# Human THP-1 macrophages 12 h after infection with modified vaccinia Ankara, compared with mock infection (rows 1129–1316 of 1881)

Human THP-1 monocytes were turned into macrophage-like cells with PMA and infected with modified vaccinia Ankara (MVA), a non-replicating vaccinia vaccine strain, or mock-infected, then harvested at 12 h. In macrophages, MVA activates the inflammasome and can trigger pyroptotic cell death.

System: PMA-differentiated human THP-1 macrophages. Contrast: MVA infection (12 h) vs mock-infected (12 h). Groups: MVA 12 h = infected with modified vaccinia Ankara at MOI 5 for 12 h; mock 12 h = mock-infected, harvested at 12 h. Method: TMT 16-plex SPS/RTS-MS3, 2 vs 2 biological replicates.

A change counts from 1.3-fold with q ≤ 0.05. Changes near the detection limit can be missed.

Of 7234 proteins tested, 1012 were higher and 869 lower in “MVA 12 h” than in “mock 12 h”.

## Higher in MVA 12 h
- MYH14 – Myosin-14  1.4×, 2/2 agree, q=0.004
- SCARB2 – Lysosome membrane protein 2  1.4×, 2/2 agree, q=0.003
- NUP43 – Nucleoporin Nup43  1.4×, 2/2 agree, q=0.006
- MAIP1 – m-AAA protease-interacting protein 1, mitochondrial  1.4×, 2/2 agree, q=0.003
- CSNK1G3 – Casein kinase I isoform gamma-3  1.4×, 2/2 agree, q=0.01
- CNNM2 – Metal transporter CNNM2  1.4×, 2/2 agree, q=0.008
- ACOT9 – Acyl-coenzyme A thioesterase 9, mitochondrial  1.4×, 2/2 agree, q=0.003
- NDUFS8 – NADH dehydrogenase [ubiquinone] iron-sulfur protein 8, mitochondrial  1.4×, 2/2 agree, q=0.02
- MED10 – Mediator of RNA polymerase II transcription subunit 10  1.4×, 2/2 agree, q=0.05
- GTF2B – Transcription initiation factor IIB  1.4×, 2/2 agree, q=0.003
- NUP93 – Nuclear pore complex protein Nup93  1.4×, 2/2 agree, q=0.003
- ACSF3 – Malonate--CoA ligase ACSF3, mitochondrial  1.4×, 2/2 agree, q=0.009
- SLC25A4 – ADP/ATP translocase 1  1.4×, 2/2 agree, q=0.003
- STOML2 – Stomatin-like protein 2, mitochondrial  1.4×, 2/2 agree, q=0.01
- ACADM – Medium-chain specific acyl-CoA dehydrogenase, mitochondrial  1.4×, 2/2 agree, q=0.003
- SLC30A9 – Proton-coupled zinc antiporter SLC30A9, mitochondrial  1.4×, 2/2 agree, q=0.02
- B3GALNT2 – UDP-GalNAc:beta-1,3-N-acetylgalactosaminyltransferase 2  1.4×, 2/2 agree, q=0.01
- HSD17B4 – Peroxisomal multifunctional enzyme type 2  1.4×, 2/2 agree, q=0.004
- DARS2 – Aspartate--tRNA ligase, mitochondrial  1.4×, 2/2 agree, q=0.004
- HDHD5 – Haloacid dehalogenase-like hydrolase domain-containing 5  1.4×, 2/2 agree, q=0.003
- HP1BP3 – Heterochromatin protein 1-binding protein 3  1.4×, 2/2 agree, q=0.003
- NT5DC3 – 5'-nucleotidase domain-containing protein 3  1.4×, 2/2 agree, q=0.004
- NIPSNAP2 – Protein NipSnap homolog 2  1.4×, 2/2 agree, q=0.004
- HSPD1 – 60 kDa heat shock protein, mitochondrial  1.4×, 2/2 agree, q=0.003
- ACAD10 – Acyl-CoA dehydrogenase family member 10  1.4×, 2/2 agree, q=0.05
- SMC4 – Structural maintenance of chromosomes protein 4  1.4×, 2/2 agree, q=0.02
- HPS1 – BLOC-3 complex member HPS1  1.4×, 2/2 agree, q=0.04
- ABCC1 – Multidrug resistance-associated protein 1  1.4×, 2/2 agree, q=0.009
- EARS2 – Nondiscriminating glutamyl-tRNA synthetase EARS2, mitochondrial  1.4×, 2/2 agree, q=0.008
- COX7A2 – Cytochrome c oxidase subunit 7A2, mitochondrial  1.4×, 2/2 agree, q=0.02
- OTULINL – Inactive ubiquitin thioesterase OTULINL  1.4×, 2/2 agree, q=0.01
- AFG1L – AFG1-like ATPase  1.4×, 2/2 agree, q=0.02
- TIMM21 – Mitochondrial import inner membrane translocase subunit Tim21  1.4×, 2/2 agree, q=0.05
- DNAJC5 – DnaJ homolog subfamily C member 5  1.4×, 2/2 agree, q=0.02
- MLYCD – Malonyl-CoA decarboxylase, mitochondrial  1.4×, 2/2 agree, q=0.005
- IDH2 – Isocitrate dehydrogenase [NADP], mitochondrial  1.4×, 2/2 agree, q=0.003
- PDIA3 – Protein disulfide-isomerase A3  1.4×, 2/2 agree, q=0.003
- ABHD10 – Palmitoyl-protein thioesterase ABHD10, mitochondrial  1.4×, 2/2 agree, q=0.01
- MRPL58 – Large ribosomal subunit protein mL62  1.4×, 2/2 agree, q=0.02
- VDAC1 – Non-selective voltage-gated ion channel VDAC1  1.4×, 2/2 agree, q=0.003
- LMF2 – Lipase maturation factor 2  1.4×, 2/2 agree, q=0.02
- GTPBP6 – Putative GTP-binding protein 6  1.4×, 2/2 agree, q=0.02
- ABCB7 – Iron-sulfur clusters transporter ABCB7, mitochondrial  1.4×, 2/2 agree, q=0.03
- AGO1 – Protein argonaute-1  1.4×, 2/2 agree, q=0.01
- XPR1 – Solute carrier family 53 member 1  1.4×, 2/2 agree, q=0.04
- CD36 – Platelet glycoprotein 4  1.4×, 2/2 agree, q=0.007
- RAB27A – Ras-related protein Rab-27A  1.4×, 2/2 agree, q=0.008
- HADHA – Trifunctional enzyme subunit alpha, mitochondrial  1.4×, 2/2 agree, q=0.003
- ANO6 – Anoctamin-6  1.4×, 2/2 agree, q=0.008
- FARS2 – Phenylalanine--tRNA ligase, mitochondrial  1.4×, 2/2 agree, q=0.009
- CPNE8 – Copine-8  1.4×, 2/2 agree, q=0.007
- CD47 – Leukocyte surface antigen CD47  1.4×, 2/2 agree, q=0.008
- BLTP1 – Bridge-like lipid transfer protein family member 1  1.4×, 2/2 agree, q=0.02
- C6orf120 – UPF0669 protein C6orf120  1.4×, 2/2 agree, q=0.02
- HSP90B1 – Endoplasmin  1.4×, 2/2 agree, q=0.003
- FAM20B – Glycosaminoglycan xylosylkinase  1.4×, 2/2 agree, q=0.008
- MYDGF – Myeloid-derived growth factor  1.4×, 2/2 agree, q=0.003
- NDUFS4 – NADH dehydrogenase [ubiquinone] iron-sulfur protein 4, mitochondrial  1.4×, 2/2 agree, q=0.04
- ATP5F1A – ATP synthase F(1) complex subunit alpha, mitochondrial  1.4×, 2/2 agree, q=0.005
- P3H1 – Prolyl 3-hydroxylase 1  1.4×, 2/2 agree, q=0.007
- MRPS15 – Small ribosomal subunit protein uS15m  1.4×, 2/2 agree, q=0.01
- SELENOF – Selenoprotein F  1.4×, 2/2 agree, q=0.005
- PRKD2 – Serine/threonine-protein kinase D2  1.4×, 2/2 agree, q=0.04
- CTC1 – CST complex subunit CTC1  1.4×, 2/2 agree, q=0.01
- MRRF – Ribosome-recycling factor, mitochondrial  1.4×, 2/2 agree, q=0.004
- FKBP9 – Peptidyl-prolyl cis-trans isomerase FKBP9  1.4×, 2/2 agree, q=0.008
- MTRES1 – Mitochondrial transcription rescue factor 1  1.4×, 2/2 agree, q=0.007
- PBRM1 – Protein polybromo-1  1.4×, 2/2 agree, q=0.01
- KGD4 – Alpha-ketoglutarate dehydrogenase component 4  1.4×, 2/2 agree, q=0.01
- MCFD2 – Multiple coagulation factor deficiency protein 2  1.4×, 2/2 agree, q=0.008
- MELTF – Melanotransferrin  1.4×, 2/2 agree, q=0.05
- PDK3 – [Pyruvate dehydrogenase (acetyl-transferring)] kinase isozyme 3, mitochondrial  1.4×, 2/2 agree, q=0.04
- ATP5PD – ATP synthase peripheral stalk subunit d, mitochondrial  1.4×, 2/2 agree, q=0.004
- CNNM4 – Metal transporter CNNM4  1.4×, 2/2 agree, q=0.009
- PDHA1 – Pyruvate dehydrogenase E1 component subunit alpha, somatic form, mitochondrial  1.4×, 2/2 agree, q=0.02
- POFUT1 – GDP-fucose protein O-fucosyltransferase 1  1.4×, 2/2 agree, q=0.004
- MRPL49 – Large ribosomal subunit protein mL49  1.4×, 2/2 agree, q=0.008
- MCM4 – DNA replication licensing factor MCM4  1.4×, 2/2 agree, q=0.01
- WDR11 – WD repeat-containing protein 11  1.4×, 2/2 agree, q=0.005
- MRPS31 – Small ribosomal subunit protein mS31  1.4×, 2/2 agree, q=0.007
- PRDX3 – Thioredoxin-dependent peroxide reductase, mitochondrial  1.4×, 2/2 agree, q=0.003
- MYO1C – Unconventional myosin-Ic  1.4×, 2/2 agree, q=0.004
- CPT1A – Carnitine O-palmitoyltransferase 1, liver isoform  1.4×, 2/2 agree, q=0.003
- TIMM9 – Mitochondrial import inner membrane translocase subunit Tim9  1.4×, 2/2 agree, q=0.01
- DNAJC10 – DnaJ homolog subfamily C member 10  1.4×, 2/2 agree, q=0.004
- TLR6 – Toll-like receptor 6  1.4×, 2/2 agree, q=0.01
- PSIP1 – PC4 and SFRS1-interacting protein  1.4×, 2/2 agree, q=0.01
- CLDND1 – Claudin domain-containing protein 1  1.4×, 2/2 agree, q=0.01
- TXNRD2 – Thioredoxin reductase 2, mitochondrial  1.4×, 2/2 agree, q=0.006
- ZMYM3 – Zinc finger MYM-type protein 3  1.4×, 2/2 agree, q=0.003
- DGUOK – Deoxyguanosine kinase, mitochondrial  1.4×, 2/2 agree, q=0.004
- MRPS26 – Small ribosomal subunit protein mS26  1.4×, 2/2 agree, q=0.03
- SUCLA2 – Succinate--CoA ligase [ADP-forming] subunit beta, mitochondrial  1.4×, 2/2 agree, q=0.007
- FASTKD3 – FAST kinase domain-containing protein 3, mitochondrial  1.4×, 2/2 agree, q=0.02
- MCCC1 – Methylcrotonoyl-CoA carboxylase subunit alpha, mitochondrial  1.4×, 2/2 agree, q=0.005

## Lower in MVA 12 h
- TMF1 – TATA element modulatory factor  1.4×, 2/2 agree, q=0.003
- PLPP6 – Polyisoprenoid diphosphate/phosphate phosphohydrolase PLPP6  1.4×, 2/2 agree, q=0.02
- UTP11 – Probable U3 small nucleolar RNA-associated protein 11  1.4×, 2/2 agree, q=0.005
- CIC – Protein capicua homolog  1.4×, 2/2 agree, q=0.006
- YRDC – Threonylcarbamoyl-AMP synthase  1.4×, 2/2 agree, q=0.003
- BMP1 – Bone morphogenetic protein 1  1.4×, 2/2 agree, q=0.005
- SPICE1 – Spindle and centriole-associated protein 1  1.4×, 2/2 agree, q=0.02
- STXBP1 – Syntaxin-binding protein 1  1.4×, 2/2 agree, q=0.009
- DOHH – Deoxyhypusine hydroxylase  1.4×, 2/2 agree, q=0.007
- CRY2 – Cryptochrome-2  1.4×, 2/2 agree, q=0.008
- FADD – FAS-associated death domain protein  1.4×, 2/2 agree, q=0.01
- FOXO3 – Forkhead box protein O3  1.4×, 2/2 agree, q=0.03
- SRA1 – Steroid receptor RNA activator 1  1.4×, 2/2 agree, q=0.009
- GIGYF1 – GRB10-interacting GYF protein 1  1.4×, 2/2 agree, q=0.03
- RNF11 – RING finger protein 11  1.4×, 2/2 agree, q=0.01
- PSME3IP1 – PSME3-interacting protein  1.4×, 2/2 agree, q=0.008
- SIRPA – Tyrosine-protein phosphatase non-receptor type substrate 1  1.4×, 2/2 agree, q=0.008
- SCLT1 – Sodium channel and clathrin linker 1  1.4×, 2/2 agree, q=0.01
- RNF25 – E3 ubiquitin-protein ligase RNF25  1.4×, 2/2 agree, q=0.008
- GBP2 – Guanylate-binding protein 2  1.4×, 2/2 agree, q=0.009
- MKRN2 – E3 ubiquitin-protein ligase makorin-2  1.4×, 2/2 agree, q=0.005
- TACC2 – Transforming acidic coiled-coil-containing protein 2  1.4×, 2/2 agree, q=0.005
- FADS3 – Fatty acid desaturase 3  1.4×, 2/2 agree, q=0.01
- CTSH – Pro-cathepsin H  1.4×, 2/2 agree, q=0.02
- RTN1 – Reticulon-1  1.4×, 2/2 agree, q=0.02
- KEAP1 – Kelch-like ECH-associated protein 1  1.4×, 2/2 agree, q=0.02
- KIN – DNA/RNA-binding protein KIN17  1.4×, 2/2 agree, q=0.008
- LYSMD1 – LysM and putative peptidoglycan-binding domain-containing protein 1  1.4×, 2/2 agree, q=0.008
- TFE3 – Transcription factor E3  1.4×, 2/2 agree, q=0.008
- EIF4EBP1 – Eukaryotic translation initiation factor 4E-binding protein 1  1.4×, 2/2 agree, q=0.03
- SCYL3 – Protein-associating with the carboxyl-terminal domain of ezrin  1.4×, 2/2 agree, q=0.006
- MAP7D1 – MAP7 domain-containing protein 1  1.4×, 2/2 agree, q=0.006
- POLR2A – DNA-directed RNA polymerase II subunit RPB1  1.4×, 2/2 agree, q=0.003
- RBM34 – RNA-binding protein 34  1.4×, 2/2 agree, q=0.007
- PIAS1 – E3 SUMO-protein ligase PIAS1  1.4×, 2/2 agree, q=0.04
- ANKRD12 – Ankyrin repeat domain-containing protein 12  1.4×, 2/2 agree, q=0.02
- PTK2 – Focal adhesion kinase 1  1.4×, 2/2 agree, q=0.03
- DNAJB5 – DnaJ homolog subfamily B member 5  1.4×, 2/2 agree, q=0.01
- C5orf22 – UPF0489 protein C5orf22  1.4×, 2/2 agree, q=0.007
- GATAD2B – Transcriptional repressor p66-beta  1.4×, 2/2 agree, q=0.008
- CDKAL1 – Threonylcarbamoyladenosine tRNA methylthiotransferase  1.4×, 2/2 agree, q=0.03
- CYTH1 – Cytohesin-1  1.4×, 2/2 agree, q=0.02
- ZYX – Zyxin  1.4×, 2/2 agree, q=0.003
- CARNMT1 – Carnosine N-methyltransferase  1.4×, 2/2 agree, q=0.02
- RUNX1 – Runt-related transcription factor 1  1.4×, 2/2 agree, q=0.01
- TOM1 – Target of Myb1 membrane trafficking protein  1.4×, 2/2 agree, q=0.005
- TPBG – Trophoblast glycoprotein  1.4×, 2/2 agree, q=0.01
- C5orf24 – UPF0461 protein C5orf24  1.4×, 2/2 agree, q=0.01
- NUFIP2 – FMR1-interacting protein NUFIP2  1.4×, 2/2 agree, q=0.003
- SQLE – Squalene monooxygenase  1.4×, 2/2 agree, q=0.003
- MCRIP1 – Mapk-regulated corepressor-interacting protein 1  1.4×, 2/2 agree, q=0.01
- RPGR – X-linked retinitis pigmentosa GTPase regulator  1.4×, 2/2 agree, q=0.02
- SH2B3 – SH2B adapter protein 3  1.4×, 2/2 agree, q=0.004
- ULK1 – Serine/threonine-protein kinase ULK1  1.4×, 2/2 agree, q=0.02
- COP1 – E3 ubiquitin-protein ligase COP1  1.4×, 2/2 agree, q=0.01
- VIM – Vimentin  1.4×, 2/2 agree, q=0.003
- NPAT – Protein NPAT  1.4×, 2/2 agree, q=0.05
- TACC1 – Transforming acidic coiled-coil-containing protein 1  1.4×, 2/2 agree, q=0.02
- MXRA7 – Matrix-remodeling-associated protein 7  1.4×, 2/2 agree, q=0.05
- UBAP2L – Ubiquitin-associated protein 2-like  1.4×, 2/2 agree, q=0.004
- GAS2L1 – GAS2-like protein 1  1.4×, 2/2 agree, q=0.03
- BMP2K – BMP-2-inducible protein kinase  1.4×, 2/2 agree, q=0.009
- TCEAL1 – Transcription elongation factor A protein-like 1  1.4×, 2/2 agree, q=0.03
- TMEM87B – Transmembrane protein 87B  1.4×, 2/2 agree, q=0.04
- EIF1AD – Probable RNA-binding protein EIF1AD  1.4×, 2/2 agree, q=0.004
- SRGN – Serglycin  1.4×, 2/2 agree, q=0.01
- FLYWCH2 – FLYWCH family member 2  1.4×, 2/2 agree, q=0.02
- SH3TC1 – SH3 domain and tetratricopeptide repeat-containing protein 1  1.4×, 2/2 agree, q=0.02
- PQBP1 – Polyglutamine-binding protein 1  1.4×, 2/2 agree, q=0.02
- TSR2 – Pre-rRNA-processing protein TSR2 homolog  1.4×, 2/2 agree, q=0.03
- COL6A1 – Collagen alpha-1(VI) chain  1.4×, 2/2 agree, q=0.03
- MAPK13 – Mitogen-activated protein kinase 13  1.4×, 2/2 agree, q=0.01
- TMSB10 – Thymosin beta-10  1.4×, 2/2 agree, q=0.02
- MKNK1 – MAP kinase-interacting serine/threonine-protein kinase 1  1.4×, 2/2 agree, q=0.04
- SPAG7 – Sperm-associated antigen 7  1.4×, 2/2 agree, q=0.008
- PXN – Paxillin  1.4×, 2/2 agree, q=0.004
- NCDN – Neurochondrin  1.4×, 2/2 agree, q=0.004
- ANKRD11 – Ankyrin repeat domain-containing protein 11  1.4×, 2/2 agree, q=0.04
- MTERF3 – Transcription termination factor 3, mitochondrial  1.4×, 2/2 agree, q=0.007
- TMEM214 – Transmembrane protein 214  1.4×, 2/2 agree, q=0.03
- NDE1 – Nuclear distribution protein nudE homolog 1  1.4×, 2/2 agree, q=0.04
- FCGRT – IgG receptor FcRn large subunit p51  1.4×, 2/2 agree, q=0.006
- LIMA1 – LIM domain and actin-binding protein 1  1.4×, 2/2 agree, q=0.005
- NSUN5 – 28S rRNA (cytosine-C(5))-methyltransferase  1.4×, 2/2 agree, q=0.007
- TBC1D25 – TBC1 domain family member 25  1.4×, 2/2 agree, q=0.04
- HPCAL1 – Hippocalcin-like protein 1  1.4×, 2/2 agree, q=0.03
- MAP1S – Microtubule-associated protein 1S  1.4×, 2/2 agree, q=0.02
- TRIR – Telomerase RNA component interacting RNase  1.4×, 2/2 agree, q=0.008
- FZR1 – Fizzy-related protein homolog  1.4×, 2/2 agree, q=0.02
- CYB5R4 – Cytochrome b5 reductase 4  1.4×, 2/2 agree, q=0.007
- ARFGAP3 – ADP-ribosylation factor GTPase-activating protein 3  1.4×, 2/2 agree, q=0.01
- UBAP1 – Ubiquitin-associated protein 1  1.4×, 2/2 agree, q=0.005
- ABRACL – Costars family protein ABRACL  1.4×, 2/2 agree, q=0.04